**Dihydrolipoyl dehydrogenase (5568521) in Aedes aegypti [A0A1S4FF23]**

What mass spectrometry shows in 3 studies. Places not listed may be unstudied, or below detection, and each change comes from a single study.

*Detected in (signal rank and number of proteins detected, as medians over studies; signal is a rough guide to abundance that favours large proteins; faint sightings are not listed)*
* testis (Aedes aegypti with Wolbachia pipientis)  rank 140 of 2400 (1 study)
* Aag-2 cells (Aedes aegypti with Chikungunya virus)  rank 120 of 1300 (1 study)
* Aag-2 cells  rank 130 of 1400 (1 study)
* embryo (Aedes aegypti with Wolbachia pipientis)  rank 210 of 1000 (1 study)
* larva  rank 270 of 860 (1 study)